== Mitochondrial biogenesis regulation protein 1 (MBR1), Saccharomyces cerevisiae ==

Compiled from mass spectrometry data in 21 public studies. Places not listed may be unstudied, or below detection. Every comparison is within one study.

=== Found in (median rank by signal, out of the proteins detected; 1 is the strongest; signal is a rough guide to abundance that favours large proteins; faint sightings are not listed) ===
• colonies: rank 830 of 2500 (1 study)
• meiotic cells: rank 1300 of 2600 (1 study)
• cultured cells: rank 2400 of 4000 (12 studies, middle half 1800 to 2500)

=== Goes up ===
• Saccharomyces cerevisiae BY4741 cells | 2 h glycerol at 37°C vs glucose, wild type | 12× (n=4)
• haploid Saccharomyces cerevisiae cells grown in SCD medium | glucose starvation in SC medium for 20 h vs exponential growth in glucose medium | 2.5× (n=4)
• haploid Saccharomyces cerevisiae cells grown in SCD medium | prior heat shock vs no heat shock, 1 h glucose starvation | 2.8× (n=4)
• mitochondria isolated from Saccharomyces cerevisiae YPH499 cells | 37 °C vs 23 °C in wild type | 2.4× (n=4)

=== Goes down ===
• Saccharomyces cerevisiae P1 strain colonies grown 4 days on GMA medium | whi2 deletion vs wild type | 2× (n=3)
• Saccharomyces cerevisiae P1 strain colonies grown 4 days on GMA medium | psr1 psr2 double deletion vs wild type | 2.2× (n=3)
• Saccharomyces cerevisiae cells | 42 °C for 60 min vs 25 °C, wild type | 2.2× (n=3)
• Saccharomyces cerevisiae cells | 30 min recovery vs YPE growth, wild type | 1.6× (n=3)
• Saccharomyces cerevisiae cells | 2 h recovery vs YPE growth, wild type | 3.4× (n=3)
• Saccharomyces cerevisiae whole-cell lysates from liquid culture | Cdc48 C115S mutant vs wild type, at 48 h of growth | 6.6× (n=4)
• Saccharomyces cerevisiae W303-derived yeast cells | atg13 pho81 double deletion vs wild type, both under nitrogen starvation | quantified only in WT N-starved (n=3)
• haploid Saccharomyces cerevisiae cells grown in SCD medium | antimycin A vs no antimycin A, 20 h glucose starvation | 3.6× (n=4)

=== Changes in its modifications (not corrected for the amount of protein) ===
• S102 phosphorylation (P23493): Saccharomyces cerevisiae wild-type cells grown in synthetic dextrose complete medium | nitrogen starvation vs exponential growth, wild type | 1.5× higher (n=6)